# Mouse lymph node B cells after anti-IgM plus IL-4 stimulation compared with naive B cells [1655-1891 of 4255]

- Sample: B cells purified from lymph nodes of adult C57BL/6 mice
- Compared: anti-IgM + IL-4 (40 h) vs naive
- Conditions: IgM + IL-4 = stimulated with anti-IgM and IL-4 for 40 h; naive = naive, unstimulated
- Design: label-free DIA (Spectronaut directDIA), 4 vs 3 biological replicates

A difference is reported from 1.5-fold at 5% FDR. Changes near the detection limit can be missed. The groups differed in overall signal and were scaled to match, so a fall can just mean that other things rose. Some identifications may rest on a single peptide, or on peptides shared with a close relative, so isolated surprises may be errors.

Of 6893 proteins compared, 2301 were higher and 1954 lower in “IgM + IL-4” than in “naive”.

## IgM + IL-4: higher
Rnf185: 3.2×, 4/4 agree; Cdc34: 3.2×, 4/4 agree; Psmb5: 3.2×, 4/4 agree; Dock5: 3.2×, 4/4 agree; Uqcc2: 3.2×, 4/4 agree; Rabgap1l: 3.2×, 4/4 agree; Mrps35: 3.2×, 4/4 agree; Rsl1d1: 3.2×, 4/4 agree; Rps2: 3.2×, 4/4 agree; Rpl27a: 3.2×, 4/4 agree.
Nfu1: 3.2×, 4/4 agree; Stau1: 3.2×, 4/4 agree; Decr2: 3.2×, 4/4 agree; Desi1: 3.2×, 4/4 agree; Orc5: 3.2×, 4/4 agree; Fau: 3.2×, 4/4 agree; Ddx20: 3.2×, 4/4 agree; Peds1: 3.2×, 4/4 agree; Rftn1: 3.2×, 4/4 agree; Kptn: 3.1×, 4/4 agree.
Mrps10: 3.1×, 4/4 agree; Dcakd: 3.1×, 4/4 agree; Timm21: 3.1×, 4/4 agree; Afg3l1: 3.1×, 4/4 agree; Shkbp1: 3.1×, 4/4 agree; Nmral1: 3.1×, 4/4 agree; Naa10: 3.1×, 4/4 agree; Aurkaip1: 3.1×, 4/4 agree; Bola2: 3.1×, 4/4 agree; Eif4a1: 3.1×, 4/4 agree.
Smad1: 3.1×, 4/4 agree; Fubp3: 3.1×, 4/4 agree; Cox15: 3.1×, 4/4 agree; Tti1: 3.1×, 4/4 agree; Ppil3: 3.1×, 4/4 agree; Eral1: 3.1×, 4/4 agree; Icam1: 3.1×, 4/4 agree; Ldha: 3.1×, 4/4 agree; Aimp2: 3.1×, 4/4 agree; Renbp: 3.1×, 4/4 agree.
Urgcp: 3.1×, 4/4 agree; Bcor: 3.1×, 4/4 agree; Cox7c: 3.1×, 4/4 agree; Memo1: 3.1×, 4/4 agree; Nkapd1: 3.1×, 4/4 agree; Prdx4: 3.1×, 4/4 agree; Pcyox1l: 3.1×, 4/4 agree; Hlcs: 3.1×, 4/4 agree; Rbm19: 3.1×, 4/4 agree; Zw10: 3.1×, 4/4 agree.
Mrpl3: 3.1×, 4/4 agree; Eef1e1: 3.1×, 4/4 agree; Srpra: 3.1×, 4/4 agree; Slx4ip: 3.1×, 4/4 agree; Eef1g: 3.1×, 4/4 agree; Psme3: 3.1×, 4/4 agree; Pih1d1: 3.1×, 4/4 agree; Foxj3: 3.1×, 4/4 agree; Slc1a5: 3.1×, 4/4 agree; Eif4g1: 3.1×, 4/4 agree.
Mrps15: 3.1×, 4/4 agree; Ice1: 3.1×, 4/4 agree; Gigyf2: 3.1×, 4/4 agree; Ammecr1l: 3.1×, 4/4 agree; Eif5b: 3.1×, 4/4 agree; Haus2: 3×, 4/4 agree; Armc6: 3×, 4/4 agree; Tmco4: 3×, 4/4 agree; Ndufaf1: 3×, 4/4 agree; Sepsecs: 3×, 4/4 agree.
L3mbtl2: 3×, 4/4 agree; Cenpp: 3×, 4/4 agree; Pkm: 3×, 4/4 agree; Gclm: 3×, 4/4 agree; Nckipsd: 3×, 4/4 agree; Phlpp2: 3×, 4/4 agree; Birc6: 3×, 4/4 agree; Slc2a3: 3×, 4/4 agree; Nvl: 3×, 4/4 agree; Fbxl15: 3×, 4/4 agree.
Ctsb: 3×, 4/4 agree; Eif3j2: 3×, 4/4 agree; Bloc1s5: 3×, 4/4 agree; Dnaaf5: 3×, 4/4 agree; Fam162a: 3×, 4/4 agree; Jund: 3×, 4/4 agree; Uqcc5: 3×, 4/4 agree; Tbce: 3×, 4/4 agree; Mien1: 3×, 4/4 agree; Cdk2: 3×, 4/4 agree.
Tor1aip2: 3×, 4/4 agree; Mafg: 3×, 4/4 agree; Ccdc43: 3×, 4/4 agree; Stub1: 3×, 4/4 agree; Casp3: 3×, 4/4 agree; Rgs10: 3×, 4/4 agree; Mrpl30: 3×, 4/4 agree; Ccdc167: 3×, 4/4 agree; Lsm12: 3×, 4/4 agree; Git1: 2.9×, 4/4 agree.
H2-T23: 2.9×, 4/4 agree; Dnajc24: 2.9×, 4/4 agree; Nadk: 2.9×, 4/4 agree; Kdelr2: 2.9×, 4/4 agree; Ythdf2: 2.9×, 4/4 agree; Paics: 2.9×, 4/4 agree; Mnt: 2.9×, 4/4 agree; Romo1: 2.9×, 4/4 agree; Bicd2: 2.9×, 4/4 agree; Ahsa2: 2.9×, 4/4 agree.
Smn1: 2.9×, 4/4 agree; Hic2: 2.9×, 4/4 agree; Asf1a: 2.9×, 4/4 agree; Adck5: 2.9×, 4/4 agree; Rabggtb: 2.9×, 4/4 agree; Rwdd4: 2.9×, 4/4 agree; Etf1: 2.9×, 4/4 agree; Bdh1: 2.9×, 4/4 agree; Hypk: 2.9×, 4/4 agree.

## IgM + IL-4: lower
Tusc3: 3.2×, 3/3 agree; Kat6a: 3.2×, 4/4 agree; Nfic: 3.2×, 4/4 agree; Tmem19: 3.2×, 4/4 agree; Nhej1: 3.2×, 4/4 agree; Hadh: 3.2×, 4/4 agree; Pck2: 3.2×, 4/4 agree; Iah1: 3.2×, 4/4 agree; Fhip1b: 3.2×, 2/2 agree; Msn: 3.2×, 4/4 agree; Znf740: 3.2×, 4/4 agree; Padi2: 3.2×, 2/2 agree; Rcsd1: 3.2×, 4/4 agree; Smim11: 3.2×, 4/4 agree; Erlin1: 3.2×, 4/4 agree; Selenoh: 3.2×, 4/4 agree; Sccpdh: 3.2×, 4/4 agree; Wdr47: 3.2×, 4/4 agree; Lypla2: 3.2×, 4/4 agree; Arsb: 3.2×, 4/4 agree; Ube2t: 3.2×, 4/4 agree; Ig kappa chain V-IV region S107B (P01680): 3.2×, 4/4 agree; Gabpb1: 3.2×, 4/4 agree; Alg10b: 3.1×, 4/4 agree; Sri: 3.1×, 4/4 agree; Lpcat1: 3.1×, 4/4 agree; Dusp15: 3.1×, 4/4 agree; Acot11: 3.1×, 4/4 agree; Cntrl: 3.1×, 4/4 agree.
Arhgef1: 3.1×, 4/4 agree; Smpd2: 3.1×, 4/4 agree; Sptbn1: 3.1×, 4/4 agree; Mindy1: 3.1×, 4/4 agree; Sgpp1: 3.1×, 4/4 agree; Sema4d: 3.1×, 4/4 agree; Wasf2: 3.1×, 4/4 agree; Tbpl1: 3.1×, 4/4 agree; Foxo1: 3.1×, 4/4 agree; Plg: 3.1×, 3/3 agree; Ggps1: 3.1×, 4/4 agree; Lgals3: 3.1×, 4/4 agree; Arpc5l: 3.1×, 4/4 agree; Ogg1: 3.1×, 4/4 agree; Glipr1: 3.1×, 3/3 agree; Icam2: 3.1×, 4/4 agree; Plekho2: 3.1×, 4/4 agree; Xpc: 3.1×, 4/4 agree; Tgfbrap1: 3.1×, 4/4 agree; Acp5: 3.1×, 3/3 agree; Gpd2: 3.1×, 4/4 agree; Elof1: 3×, 4/4 agree; Lrrc75a: 3×, 3/3 agree; Cbx3: 3×, 4/4 agree; Tmod2: 3×, 2/2 agree; Tfam: 3×, 4/4 agree; Borcs6: 3×, 4/4 agree; Isg20l2: 3×, 4/4 agree; Ig kappa chain V-VI region NQ2-6.1 (P04945): 3×, 4/4 agree.
Bcl10: 3×, 4/4 agree; Dcps: 3×, 4/4 agree; Znf276: 3×, 4/4 agree; Znf385a: 3×, 4/4 agree; Esyt1: 3×, 4/4 agree; Arhgap27: 3×, 4/4 agree; Znf280d: 3×, 4/4 agree; Usp12: 3×, 4/4 agree; Trmt11: 3×, 4/4 agree; Xpa: 3×, 4/4 agree; Rassf2: 3×, 4/4 agree; Inppl1: 3×, 4/4 agree; Mob2: 3×, 4/4 agree; Dmac2l: 3×, 4/4 agree; Irak2: 3×, 4/4 agree; Abhd12: 3×, 4/4 agree; Mettl14: 3×, 4/4 agree; Plec: 3×, 4/4 agree; Ctps2: 3×, 4/4 agree; Nrf1: 3×, 4/4 agree; Bin2: 3×, 4/4 agree; Pacc1: 3×, 4/4 agree; Kxd1: 3×, 2/2 agree; Bles03: 3×, 4/4 agree; Dennd2d: 3×, 4/4 agree; Sptan1: 3×, 4/4 agree; Fbxl20: 3×, 4/4 agree; Camk2g: 3×, 4/4 agree; Nsf: 2.9×, 4/4 agree.
Trim14: 2.9×, 4/4 agree; Pou2f2: 2.9×, 4/4 agree; Enpp1: 2.9×, 4/4 agree; Tsnax: 2.9×, 4/4 agree; Tigd2: 2.9×, 4/4 agree; Pdcd10: 2.9×, 4/4 agree; Traf3ip3: 2.9×, 4/4 agree; H4c1: 2.9×, 4/4 agree; Ddx55: 2.9×, 4/4 agree; Cep44: 2.9×, 4/4 agree; Lta4h: 2.9×, 4/4 agree; Ino80: 2.9×, 4/4 agree; Ppp3ca: 2.9×, 4/4 agree; Frg1: 2.9×, 4/4 agree; Cpne1: 2.9×, 4/4 agree; Suclg2: 2.9×, 4/4 agree; Macrod1: 2.9×, 4/4 agree; Selenof: 2.9×, 4/4 agree; Nrm: 2.9×, 4/4 agree; Myh14: 2.9×, 4/4 agree; Galt: 2.9×, 4/4 agree; Tspan13: 2.9×, 3/3 agree; Ifi203: 2.9×, 4/4 agree; Rac2: 2.9×, 4/4 agree; Nudt15: 2.9×, 4/4 agree; Ptdss1: 2.9×, 4/4 agree; Gmeb1: 2.9×, 4/4 agree; Taf3: 2.9×, 4/4 agree; Lmo2: 2.9×, 3/3 agree.
Fbxo22: 2.9×, 4/4 agree; Dennd5a: 2.9×, 3/3 agree.